Spermidine (entries 1 to 214 of 429)

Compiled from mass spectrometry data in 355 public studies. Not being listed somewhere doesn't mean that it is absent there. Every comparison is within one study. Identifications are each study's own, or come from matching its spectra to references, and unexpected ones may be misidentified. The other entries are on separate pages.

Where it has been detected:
  blood plasma (Homo sapiens): 26 studies
  blood serum (Homo sapiens): 14 studies
  liver (Mus musculus): 14 studies
  blood serum (Mus musculus): 13 studies
  blood plasma (Mus musculus): 12 studies
  feces (Mus musculus): 11 studies
  feces (Homo sapiens): 9 studies
  lung (Mus musculus): 8 studies
  liver (Rattus norvegicus): 7 studies
  cultured cells (Escherichia coli): 6 studies
  bone marrow-derived macrophages (Mus musculus): 6 studies
  kidney (Mus musculus): 6 studies
  cecal contents (Mus musculus): 6 studies
  urine (Homo sapiens): 5 studies
  brain (Mus musculus): 5 studies
  heart (Mus musculus): 5 studies
  blood (Homo sapiens): 4 studies
  cerebrospinal fluid (Homo sapiens): 4 studies
  red blood cells (Homo sapiens): 4 studies
  gastrocnemius muscle (Mus musculus): 4 studies
  skeletal muscle (Bos taurus): 3 studies
  leaf (Lactuca sativa): 3 studies
  cecum (Mus musculus): 3 studies
  spleen (Mus musculus): 3 studies
  brown adipose tissue (Mus musculus): 3 studies
  skeletal muscle (Mus musculus): 3 studies
  blood serum (Rattus norvegicus): 3 studies
  hippocampus (Rattus norvegicus): 3 studies
  blood plasma (Rattus norvegicus): 3 studies
  feces (microbial community with Mus musculus): 3 studies
  feces (microbial community with Homo sapiens): 3 studies
  shoot (Arabidopsis thaliana): 2 studies
  whole plant (Arabidopsis thaliana): 2 studies
  leaf (Arabidopsis thaliana): 2 studies
  blood serum (Canis lupus familiaris): 2 studies
  head (Drosophila melanogaster): 2 studies
  stool (Homo sapiens): 2 studies
  MDA-MB-231 cells (Homo sapiens): 2 studies
  A549 cells (Homo sapiens): 2 studies
  liver (Homo sapiens): 2 studies
  saliva (Homo sapiens): 2 studies
  pluripotent stem cells (Homo sapiens): 2 studies
  induced neurons (Homo sapiens): 2 studies
  breast milk (Homo sapiens): 2 studies
  platelets (Homo sapiens): 2 studies
  A375 cells (Homo sapiens): 2 studies
  cultured cells (Komagataella phaffii): 2 studies
  small intestine contents (Mus musculus): 2 studies
  blood (Mus musculus): 2 studies
  heart ventricle (Mus musculus): 2 studies
  peritoneal macrophages (Mus musculus): 2 studies
  red blood cells (Mus musculus): 2 studies
  colon contents (Mus musculus): 2 studies
  heart (Rattus norvegicus): 2 studies
  right ventricle (Rattus norvegicus): 2 studies
  cultured cells (Saccharomyces cerevisiae): 2 studies
  cultured cells (Salmonella enterica): 2 studies
  eggs (Aedes albopictus): 1 study
  edible part (Allium cepa): 1 study
  edible part (Allium sativum): 1 study
  bulb (Allium sativum): 1 study
  cultured cells (Ampelomyces sp.): 1 study
  seedling (Arabidopsis thaliana): 1 study
  inflorescence (Arabidopsis thaliana): 1 study
  root (Arabidopsis thaliana): 1 study
  cultured cells (Aspergillus section Flavi): 1 study
  cultured cells (Auxenochlorella protothecoides): 1 study
  plant tissue (Begonia cucullata): 1 study
  edible part (Beta vulgaris): 1 study
  plant tissue (Bombax ceiba): 1 study
  blood serum (Bos taurus): 1 study
  blood plasma (Bos taurus): 1 study
  uterine fluid (Bos taurus): 1 study
  hypocotyl explant (Brassica napus): 1 study
  whole animal (Caenorhabditis elegans): 1 study
  duodenum (Canis lupus familiaris): 1 study
  ileum (Canis lupus familiaris): 1 study
  colon (Canis lupus familiaris): 1 study
  rectum (Canis lupus familiaris): 1 study
  biceps femoris muscle (Canis lupus familiaris): 1 study
  long digital extensor muscle (Canis lupus familiaris): 1 study
  MDCK cells (Canis lupus familiaris): 1 study
  blood plasma (Canis lupus familiaris): 1 study
  edible part (Capsicum annuum): 1 study
  whole larvae (Centroptilum triangulifer): 1 study
  hemolymph (Cherax tenuimanus): 1 study
  several tissues (Citrus trifoliata): 1 study
  several tissues (Coriandrum sativum): 1 study
  fruit (Cormus domestica): 1 study
  mother bulb (Corydalis yanhusuo): 1 study
  son bulb (Corydalis yanhusuo): 1 study
  root (Cynodon transvaalensis with Belonolaimus longicaudatus): 1 study
  plant extract (Cyrtopodium glutiniferum): 1 study
  edible part (Daucus carota): 1 study
  whole body (Drosophila melanogaster): 1 study
  fruit (Eriobotrya japonica): 1 study
  edible part (Fragaria x ananassa): 1 study
  fruit (Fragaria x ananassa): 1 study
  plant tissue (Ginkgo biloba): 1 study
  latex (Hevea brasiliensis): 1 study
  Huh7 cells (Homo sapiens): 1 study
  RKO cells (Homo sapiens): 1 study
  peripheral blood myeloid cells (Homo sapiens): 1 study
  tumor-infiltrating myeloid cells (Homo sapiens): 1 study
  SNU-668 cells (Homo sapiens): 1 study
  pancreas (Homo sapiens): 1 study
  MDA-MB-468 cells (Homo sapiens): 1 study
  scalp (Homo sapiens): 1 study
  glioblastoma stem cells (Homo sapiens): 1 study
  keratinocytes (Homo sapiens): 1 study
  melanoma cells (Homo sapiens): 1 study
  sputum (Homo sapiens): 1 study
  pancreatic cyst fluid (Homo sapiens): 1 study
  BeWo cells (Homo sapiens): 1 study
  prostate (Homo sapiens): 1 study
  HT-29 cells (Homo sapiens): 1 study
  PC-3 cells (Homo sapiens): 1 study
  HepG2 cells (Homo sapiens): 1 study
  cord blood plasma (Homo sapiens): 1 study
  K562 cells (Homo sapiens): 1 study
  blood serum (Homo sapiens with Plasmodium falciparum): 1 study
  OVCAR-8 cells (Homo sapiens): 1 study
  NCI/ADR-RES cells (Homo sapiens): 1 study
  MCF7 cells (Homo sapiens): 1 study
  melanoma xenograft tumor (Homo sapiens with Mus musculus): 1 study
  induced pluripotent stem cells (Homo sapiens): 1 study
  xenograft tumor (Homo sapiens with Mus musculus): 1 study
  thyroid (Homo sapiens): 1 study
  fallopian tube epithelial cells (Homo sapiens): 1 study
  ovarian cancer cells (Homo sapiens): 1 study
  amniotic fluid (Homo sapiens): 1 study
  cerebellum (Homo sapiens): 1 study
  inferior temporal gyrus (Homo sapiens): 1 study
  multiple myeloma cells (Homo sapiens): 1 study
  peripheral blood mononuclear cells (Homo sapiens): 1 study
  tumor-associated myeloid cells (Homo sapiens): 1 study
  rectal tumor (Homo sapiens): 1 study
  CD8 CAR-T cells (Homo sapiens): 1 study
  glioblastoma cells (Homo sapiens): 1 study
  JHOC-5 cells (Homo sapiens): 1 study
  MDA-MB-453 cells (Homo sapiens): 1 study
  T cells (Homo sapiens): 1 study
  MIA PaCa-2 cells (Homo sapiens): 1 study
  HEK293 cells (Homo sapiens): 1 study
  A375-VR cells (Homo sapiens): 1 study
  red blood cells (Homo sapiens with Babesia divergens): 1 study
  IMR-90 cells (Homo sapiens): 1 study
  A-498 cells (Homo sapiens): 1 study
  UMRC-2 cells (Homo sapiens): 1 study
  UMRC-6 cells (Homo sapiens): 1 study
  MDS-L cells (Homo sapiens): 1 study
  cultured cells (Lacticaseibacillus casei): 1 study
  edible part (Lactuca sativa): 1 study
  plant tissue (Lycium chinense): 1 study
  blood plasma (Macaca mulatta): 1 study
  fruit (Malus domestica): 1 study
  pupa (Megachile rotundata): 1 study
  gut (Mesocricetus auratus): 1 study
  liver (Mesocricetus auratus): 1 study
  spleen (Mesocricetus auratus): 1 study
  cecal contents (Mesocricetus auratus): 1 study
  juvenile (Metacarcinus magister): 1 study
  cultured cells (Mortierella alpina): 1 study
  tumor interstitial fluid (Mus musculus): 1 study
  eye organoids (Mus musculus): 1 study
  small intestine (Mus musculus): 1 study
  gallbladder (Mus musculus): 1 study
  ileum (Mus musculus): 1 study
  jejunum (Mus musculus): 1 study
  duodenum content (Mus musculus): 1 study
  small intestinal content (Mus musculus): 1 study
  thymus (Mus musculus): 1 study
  intestinal contents (Mus musculus): 1 study
  T cells (Mus musculus): 1 study
  esophagus (Mus musculus): 1 study
  urinary bladder (Mus musculus): 1 study
  ovary (Mus musculus): 1 study
  cervix (Mus musculus): 1 study
  uterus (Mus musculus): 1 study
  vagina (Mus musculus): 1 study
  hindbrain (Mus musculus): 1 study
  feces (Mus musculus with Bacteroides acidifaciens): 1 study
  feces (Mus musculus with Clostridia): 1 study
  feces (Mus musculus with Escherichia coli): 1 study
  NIH-3T3 cells (Mus musculus): 1 study
  glioblastoma neurospheres (Mus musculus): 1 study
  placenta (Mus musculus): 1 study
  hypothalamus (Mus musculus): 1 study
  nucleus accumbens (Mus musculus): 1 study
  heart left ventricle (Mus musculus): 1 study
  cecal contents (Mus musculus with Clostridioides difficile): 1 study
  C2C12 myoblasts (Mus musculus): 1 study
  quadriceps muscle (Mus musculus): 1 study
  cecal contents (Mus musculus with Bacteroides thetaiotaomicron): 1 study
  cecal contents (Mus musculus with Clostridium sporogenes): 1 study
  cecal contents (Mus musculus with Citrobacter portucalensis): 1 study
  feces (Mus musculus with Bacteroides thetaiotaomicron): 1 study
  feces (Mus musculus with Clostridium sporogenes): 1 study
  feces (Mus musculus with Anaerostipes sp.): 1 study
  feces (Mus musculus with Citrobacter portucalensis): 1 study
  blood serum (Mus musculus with Anaerostipes sp.): 1 study
  blood serum (Mus musculus with Citrobacter portucalensis): 1 study
  urine (Mus musculus with Bacteroides thetaiotaomicron with Collinsella aerofaciens with Eubacterium rectale with Parabacteroides distasonis with Edwardsiella tarda): 1 study
  urine (Mus musculus with Bacteroides thetaiotaomicron with Collinsella aerofaciens with Eubacterium rectale with Parabacteroides distasonis with Edwardsiella tarda with Clostridium sporogenes): 1 study
  urine (Mus musculus with Anaerostipes sp.): 1 study
  urine (Mus musculus with Citrobacter portucalensis): 1 study
  blood plasma (Mus musculus with Plasmodium chabaudi): 1 study
  macrophages (Mus musculus): 1 study
  macrophages (Mus musculus with Homo sapiens): 1 study
  peritoneal macrophages (Mus musculus with Homo sapiens): 1 study
  duodenum (Mus musculus): 1 study
  colon (Mus musculus): 1 study
  skeletal muscle (tibialis anterior) (Mus musculus): 1 study
  skeletal muscle (upper arm) (Mus musculus): 1 study